## POLR2J, DNA-directed RNA polymerase II subunit RPB11-a, Homo sapiens

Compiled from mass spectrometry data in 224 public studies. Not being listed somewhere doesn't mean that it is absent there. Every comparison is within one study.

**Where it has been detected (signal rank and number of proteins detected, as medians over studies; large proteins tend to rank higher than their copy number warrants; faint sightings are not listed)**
* telencephalic organoids  no. 900 of 5900 (1 study)
* double-positive cells  no. 1100 of 5800 (1 study)
* neurons  no. 1100 of 5800 (1 study)
* MCF7 and T47D cells  no. 1500 of 7400 (1 study)
* neural progenitor cells  no. 1700 of 7300 (3 studies, 990 to 3900)
* U2OS cells  no. 1900 of 7600 (5 studies, 1400 to 5700)
* leukemic stem/progenitor cells  no. 2000 of 7800 (1 study)
* mobilized peripheral blood CD34+ cells  no. 2100 of 8300 (1 study)
* BE(2)-C cells  no. 1400 of 3500 (1 study)
* pluripotent stem cells  no. 1700 of 5600 (1 study)
* iPSC-derived macrophages  no. 2300 of 9100 (1 study)
* OPM-2 cells  no. 2300 of 8100 (1 study)
* SEM cells  no. 2300 of 8100 (1 study)
* colon cancer cells  no. 2000 of 6100 (1 study)
* HEK293 Flp-In cells  no. 2400 of 8400 (1 study)
* differentiated neural progenitor cells  no. 2000 of 5900 (1 study)
* EBC-1 cells  no. 2300 of 7100 (1 study)
* Kasumi-1 cells  no. 1500 of 3000 (1 study)
* Jurkat cells  no. 1800 of 4400 (7 studies, 670 to 4900)
* Flp-In 293 cells  no. 2400 of 7700 (1 study)
* HFFF-TERT fibroblasts (Homo sapiens with Human betaherpesvirus 5)  no. 2200 of 6200 (1 study)
* hESC-derived organoids  no. 2400 of 7200 (1 study)
* MelJuSo cells  no. 2300 of 6700 (1 study)
* ES-2 cells  no. 2000 of 4800 (1 study)
* BeWo b30 cells  no. 1900 of 4000 (1 study)
* MIA PaCa-2 cells  no. 2300 of 6100 (3 studies, 2200 to 4700)
* colorectal cancer organoids  no. 2300 of 6200 (1 study)
* hTERT RPE-1 cells  no. 2200 of 5500 (2 studies, 770 to 3700)
* LP-1 cells  no. 2700 of 8100 (1 study)
* Panc-1 cells  no. 2500 of 6600 (2 studies, 1500 to 3400)
* SNU-C5 cells (Homo sapiens with Escherichia coli)  no. 3000 of 9100 (1 study)
* pancreatic duct-like organoids  no. 2000 of 3900 (1 study)
* SNU-C5 cells  no. 2800 of 8000 (1 study)
* THP-1 macrophages  no. 2500 of 6300 (2 studies, 2400 to 2600)
* HEK293T cells  no. 2700 of 7100 (13 studies, middle half 2200 to 3100)
* CD4+CCR6+ T cells  no. 2300 of 5000 (1 study)
* OCI-AML3 cells  no. 1700 of 2900 (1 study)
* NIH:OVCAR-3 cells  no. 2300 of 4900 (1 study)
* colorectal tumor  no. 3300 of 10000 (1 study)
* IGROV1 cells  no. 2400 of 5200 (1 study)
* cancer cell lines  no. 2700 of 6600 (1 study)
* THP-1 cells  no. 2600 of 5900 (4 studies, 1200 to 4400)
* Mast97 cells  no. 3100 of 8700 (1 study)
* blastocyst  no. 2500 of 5800 (1 study)
* T-ALL cells  no. 2900 of 7500 (1 study)
* fibroblasts (Homo sapiens with human cytomegalovirus)  no. 2700 of 6600 (1 study)
* HFFF-TERT fibroblasts  no. 2600 of 5700 (1 study)
* HFFF-TERT fibroblasts (Homo sapiens with Vaccinia virus)  no. 2600 of 5800 (1 study)
* cholangiocytes  no. 2900 of 7500 (1 study)
* OVSAHO cells  no. 2400 of 5000 (1 study)
* MAST109 cells  no. 3200 of 8700 (1 study)
* GSC456 glioblastoma stem cells  no. 2900 of 7000 (1 study)
* THP-1 macrophages (Homo sapiens with Vaccinia virus)  no. 3000 of 7200 (1 study)
* JHOC-5 cells  no. 2600 of 5100 (1 study)
* iPSC-derived neuronal cells  no. 3100 of 7600 (1 study)
* HMy2.C1R cells  no. 3200 of 7700 (1 study)
* BxPC-3 cells  no. 2100 of 3400 (2 studies)
* CaOV3 cells  no. 2600 of 5000 (1 study)
* Calu-3 cells (Homo sapiens with Severe acute respiratory syndrome coronavirus 2)  no. 3200 of 7400 (1 study)
* OV81.2 cells  no. 3100 of 7200 (1 study)
* MM.1S cells  no. 3100 of 6900 (2 studies, 2300 to 3800)
* Huh7 cells  no. 3200 of 7400 (7 studies, 2100 to 4500)
* cultured breast cell line  no. 3100 of 6900 (1 study)
* SH-SY5Y cells  no. 3100 of 7000 (7 studies, 2000 to 5200)
* LS180 cells  no. 3900 of 11000 (1 study)
* skin organoid epidermis  no. 3200 of 7100 (1 study)
* A375 cells  no. 3100 of 6800 (3 studies, 820 to 4900)
* embryonic stem cells  no. 3600 of 9300 (2 studies, 2400 to 4900)
* colon organoids  no. 3300 of 7500 (1 study)
* DKFZ-BT66 cells  no. 2900 of 5700 (1 study)
* HCT116 cells  no. 3000 of 6300 (12 studies, middle half 2400 to 3500)
* HSC-6 cells  no. 2200 of 3200 (1 study)
* CD4+ T cells  no. 3400 of 7700 (2 studies, 3300 to 3400)
* LUHMES cells  no. 2600 of 4700 (2 studies, 1700 to 3600)
* Hep3B2.1-7 cells  no. 3100 of 6600 (1 study)
* PEO1 cells  no. 3100 of 6300 (1 study)
* NALM-6 cells  no. 3500 of 8100 (1 study)
* HT-29 cells  no. 3700 of 9400 (2 studies, 2100 to 5400)
* kidney organoids  no. 2300 of 3500 (1 study)
* lymphoma cell lines  no. 3700 of 9100 (1 study)
* A549 cells (Homo sapiens with Simian adenovirus Y25 with Severe acute respiratory syndrome coronavirus 2)  no. 3100 of 6400 (1 study)
* iPSC-derived astrocytes (Homo sapiens with JC polyomavirus)  no. 3400 of 7600 (1 study)
* A549 cells (Homo sapiens with Severe acute respiratory syndrome coronavirus 2)  no. 2900 of 5500 (2 studies, 1800 to 4000)
* HFFF2 cells (Homo sapiens with Human betaherpesvirus 5)  no. 3300 of 6800 (1 study)
* HUVEC  no. 3700 of 8900 (2 studies, 3200 to 4300)
* N/TERT-1 keratinocytes  no. 3300 of 6900 (1 study)
* germinal vesicle oocytes  no. 3100 of 6000 (1 study)
* NLF cells  no. 2400 of 3600 (1 study)
* Flp-In T-REx 293 cells  no. 3700 of 8300 (1 study)
* MCF-7 cells  no. 3400 of 7200 (4 studies, 1900 to 4800)
* U937 cells  no. 3400 of 6800 (2 studies, 3200 to 3500)
* SK-OV-3 cells  no. 2800 of 4900 (1 study)
* K562 cells  no. 3300 of 6400 (8 studies, middle half 3200 to 3800)
* SW620 cells  no. 2800 of 4500 (2 studies, 1200 to 4300)
* H460 cells  no. 3300 of 6500 (1 study)
* CD34+ bone marrow cells  no. 2600 of 4100 (1 study)
* OVCAR-8 cells  no. 3200 of 6000 (1 study)
* AML blasts  no. 2900 of 5000 (1 study)
* monocyte-derived macrophages  no. 3300 of 6300 (2 studies, 2600 to 3900)
* IMR-90 cells  no. 3900 of 8800 (1 study)
* A549 cells  no. 3400 of 6700 (8 studies, middle half 3000 to 4000)
* DLD-1 cells  no. 4000 of 9300 (2 studies, 2900 to 5100)
* KCNR cells  no. 3900 of 8700 (1 study)
* HK-2 cells (Homo sapiens with Severe acute respiratory syndrome coronavirus 2)  no. 2700 of 4300 (1 study)
* Merkel cell carcinoma xenograft tumor (Homo sapiens with Mus musculus)  no. 4300 of 11000 (1 study)
* HEK293 cells  no. 3700 of 7900 (8 studies, middle half 3200 to 4000)
* HFFF2 cells  no. 3500 of 6700 (1 study)
* peripheral blood leukocytes  no. 2700 of 4100 (1 study)
* MCF10A cells  no. 3900 of 8400 (2 studies, 3300 to 4600)
* SNU-423 cells  no. 3500 of 6600 (1 study)
* MDA-MB-231 cells  no. 4100 of 9300 (5 studies, 2500 to 6000)
* 1321N1 cells  no. 4500 of 11000 (1 study)
* HAP1 cells  no. 3800 of 7600 (3 studies, 2700 to 4900)
* cervical squamous cell carcinoma cells  no. 3500 of 6300 (1 study)
* fibroblasts (Homo sapiens with Murine respirovirus)  no. 3700 of 7300 (1 study)
* OV231 cells  no. 3700 of 7200 (1 study)
* embryoid bodies  no. 3000 of 4700 (1 study)
* K029A cells  no. 3600 of 6600 (1 study)
* granulosa cells  no. 3300 of 5700 (1 study)
* Ramos cells  no. 3300 of 5700 (2 studies, 2700 to 4000)
* cultured adipocytes  no. 3400 of 6000 (1 study)
* OVCAR-3 cells  no. 3800 of 7300 (1 study)
* fibroblasts (Homo sapiens with Human betaherpesvirus 5)  no. 3700 of 6900 (1 study)
* KURAMOCHI cells  no. 3200 of 5100 (1 study)
* kidney cortex  no. 3500 of 6200 (1 study)
* BT-549 cells  no. 3900 of 7500 (1 study)
* foreskin fibroblasts  no. 3100 of 4800 (1 study)
* cancer-associated fibroblasts  no. 3700 of 6400 (1 study)
* DKFZ-BT40 cells  no. 3500 of 5600 (1 study)
* fibroblasts  no. 3900 of 7000 (2 studies, 3700 to 4100)
* transplanted colon organoids  no. 3800 of 6700 (1 study)
* A549 cells (Homo sapiens with Human adenovirus C serotype 5)  no. 3500 of 5600 (1 study)
* melanoma cells  no. 4100 of 7400 (1 study)
* AML cells  no. 3600 of 5700 (1 study)
* AMO-1 cells  no. 3400 of 5300 (1 study)
* iPSC-derived microglia  no. 3900 of 6500 (1 study)
* A2780 cells  no. 4100 of 7300 (3 studies, 2100 to 4400)
* 2-cell embryo  no. 3800 of 6100 (1 study)
* HepG2 cells  no. 4400 of 8200 (3 studies, 3000 to 5100)
* HEL cells  no. 3600 of 5500 (1 study)
* KM12 cells  no. 4000 of 6700 (1 study)
* U1 cells (Homo sapiens with Human immunodeficiency virus 1)  no. 4000 of 6400 (1 study)
* pericytes (Homo sapiens with Human immunodeficiency virus 1 with Severe acute respiratory syndrome coronavirus 2)  no. 4000 of 6500 (1 study)
* MOLM-13 cells  no. 4000 of 6600 (2 studies, 1900 to 6200)
* HaCaT cells (Homo sapiens with Human alphaherpesvirus 1)  no. 3800 of 5800 (1 study)
* 293T cells  no. 4300 of 7600 (1 study)
* prostate cancer cells  no. 4900 of 9600 (1 study)
* HaCaT cells  no. 4400 of 7700 (2 studies, 3500 to 5300)
* aortic endothelial cells  no. 4700 of 8600 (1 study)
* brain endothelial cells  no. 4700 of 8500 (1 study)
* iPSC-derived cardiomyocytes  no. 4100 of 6500 (3 studies, 2600 to 4300)
* 293T cells (Homo sapiens with Severe acute respiratory syndrome coronavirus 2)  no. 4400 of 7600 (1 study)
* HFFF-TERT fibroblasts (Homo sapiens with human cytomegalovirus)  no. 3900 of 5800 (1 study)
* pancreatic cancer cells  no. 4300 of 7000 (2 studies, 3500 to 5100)
* Huh7 cells (Homo sapiens with Severe acute respiratory syndrome coronavirus 2)  no. 4500 of 7600 (1 study)
* MDA-MB-468 cells  no. 5300 of 11000 (1 study)
* cardiac endothelial cells  no. 4700 of 8400 (1 study)
* iPSC-derived neural cells  no. 4700 of 8300 (1 study)
* Caco-2 cells  no. 4400 of 7100 (2 studies, 3700 to 5000)
* pericytes (Homo sapiens with Severe acute respiratory syndrome coronavirus 2)  no. 4300 of 6500 (1 study)
* kidney endothelial cells  no. 4900 of 8500 (1 study)
* H1299 cells  no. 4600 of 7500 (2 studies, 4400 to 4900)
* blood outgrowth endothelial cells  no. 5000 of 8300 (1 study)
* A549 cells (Homo sapiens with Influenza A virus)  no. 5100 of 8600 (1 study)
* mesenchymal stem cells  no. 4300 of 6300 (1 study)
* liver endothelial cells  no. 5100 of 8400 (1 study)
* MEG-01 cells  no. 4800 of 7400 (1 study)
* lung endothelial cells  no. 5100 of 8500 (1 study)
* pericytes  no. 4500 of 6500 (1 study)
* T24 cells  no. 5000 of 7700 (2 studies, 4000 to 5900)
* T-REx-293 cells  no. 5500 of 8900 (1 study)
* glioma stem cells  no. 4900 of 7000 (1 study)
* PSN1 cells  no. 5500 of 8900 (1 study)
* 1BR3-hTERT cells  no. 5100 of 7400 (1 study)
* SK-MEL-28 cells  no. 6300 of 11000 (1 study)
* lung  no. 5900 of 8800 (1 study)

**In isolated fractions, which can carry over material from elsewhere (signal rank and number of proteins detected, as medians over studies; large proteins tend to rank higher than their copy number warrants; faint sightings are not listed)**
* RPE1 cells, chromatin  no. 850 of 4600 (1 study)
* iPSC-derived cardiac fibroblast matrix, decellularized extracellular matrix  no. 1500 of 5700 (1 study)

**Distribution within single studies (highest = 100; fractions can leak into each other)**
* haematopoietic and lymphoid cancer cell lines 100, bone cancer cell lines 68, esophagus cancer cell lines 60, large intestine cancer cell lines 59, down to thyroid cancer cells 32
* Huh7 cells 100, HLE cells 89, Hep3B cells 75, PH5CH hepatocytes 74, down to HuH-1 cells 28
* Huh7 cells 100, HLE cells 88, Hep3B cells 75, PH5CH cells 73, down to PH5CM-LTb1 cells 23
* ES-2 cells 100, A2780 cells 89, NIH:OVCAR-3 cells 83, IGROV1 cells 76, down to KURAMOCHI cells 45

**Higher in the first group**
* ITM2B knockdown vs control [migrasomes purified from human 786-O renal carcinoma cells]: 1.5-fold (n=3)
* 3D culture vs 2D adherent culture, control shGFP cells [human A673 Ewing sarcoma cells]: 1.4-fold (n=3)
* MG132 (from 2 h after infection) vs no MG132, in vaccinia virus infection at 12 h [human HFFF-TERT fibroblasts]: 1.4-fold (n=3)
* ATG12 knockout vs wild type [day-12 induced neurons derived from human H9 embryonic stem cells]: 1.4-fold (n=3)
* iPSC 201B7 vs parental dermal fibroblasts [human induced pluripotent stem cells 201B7 vs human dermal fibroblasts HDF1388 in culture]: 5.7-fold (n=3)
* chronic BRAF-inhibitor resistant vs parental, both DMSO-treated [human K029A melanoma cells]: 1.4-fold (n=3)
* formalin-fixed paraffin-embedded vs fresh frozen preservation [WHO grade I meningioma tumour tissue from patients]: 2.3-fold (n=8)
* H2O2 (20 min) vs untreated [chromatin fraction of human U2OS cells]: 1.6-fold (n=4)

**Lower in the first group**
* EBV infection (14 days) vs uninfected [primary B cells isolated from human peripheral blood and cultured]: 1.3-fold (n=3)
* RS-35d (20 µM, 24 h) vs DMSO vehicle [human BxPC-3 pancreatic ductal adenocarcinoma cells]: 2.2-fold (n=3)
* SARS-CoV-2 infection (24 h) vs mock [human Caco-2 cells]: 1.3-fold (n=3)
* differentiated cells vs stem cells [differentiated epithelial cells of human colon organoids grown in vitro vs stem cells of human colon organoids grown in vitro]: 1.6-fold (n=3)
* covalent PIN1 inhibitor CL41 vs DMSO [cultured human cells]: 1.5-fold (n=2)
* DMAC1 knockout vs wild type [human HEK293T cells]: 1.8-fold (n=3)
* MVA infection (18 h) vs mock-infected [human HFFF-TERT telomerase-immortalised foreskin fibroblasts]: 1.4-fold (n=2)
* ionizing radiation-induced senescence vs proliferating cells [human hTERT RPE-1 retinal pigment epithelial cells]: 1.6-fold (n=4)
* day 60 vs day 5 of maturation, cTnC D65A mutant [human iPSC-derived cardiomyocytes]: 11-fold (n=3)
* palbociclib (7 days) vs DMSO, in serum-containing medium [human MDA-MB-231 breast cancer cells]: 1.6-fold (n=2)
* palbociclib (7 days) vs DMSO, serum-free medium for the last 24 h [human MDA-MB-231 breast cancer cells]: 1.5-fold (n=3)
* day 8 vs day 0 of neuronal induction, 2D culture [human ReNcell neural stem cells differentiated into neurons]: 1.5-fold (n=2)
* day 18 vs day 0 of neuronal induction, 2D culture [human ReNcell neural stem cells differentiated into neurons]: 1.6-fold (n=2)
* day 8 vs day 0 of neuronal induction, 3D culture [human ReNcell neural stem cells differentiated into neurons]: 1.4-fold (n=2)
* day 18 vs day 0 of neuronal induction, 3D culture [human ReNcell neural stem cells differentiated into neurons]: 1.5-fold (n=2)
* MVA infection (12 h) vs mock-infected (12 h) [PMA-differentiated human THP-1 macrophages]: 1.4-fold (n=2)
* MVA infection with cytosine arabinoside (12 h) vs mock-infected (12 h) [PMA-differentiated human THP-1 macrophages]: 1.3-fold (n=2)
* aging vs control [human WI-38 fibroblast cells]: 2-fold

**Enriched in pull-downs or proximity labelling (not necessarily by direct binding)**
* HA-RPB3 pull-down vs untagged control pull-down [anti-HA pull-downs of the chromatin fraction from human U2OS SPT6-AID cells]: quantified only in HA-RPB3 control (n=3)

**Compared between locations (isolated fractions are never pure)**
* foreskin fibroblasts vs HS980 embryonic stem cells [Homo sapiens]: 1.7-fold lower (n=3)
* HepG2 cells vs PH5CH hepatocytes [Homo sapiens]: 2.6-fold lower (n=3)
* KURAMOCHI vs OVSAHO cells [Homo sapiens]: 1.7-fold lower (n=6)
* KURAMOCHI vs NIHOVCAR3 cells [Homo sapiens]: 1.9-fold lower (n=6)
* KURAMOCHI vs CAOV3 cells [Homo sapiens]: 1.6-fold lower (n=6)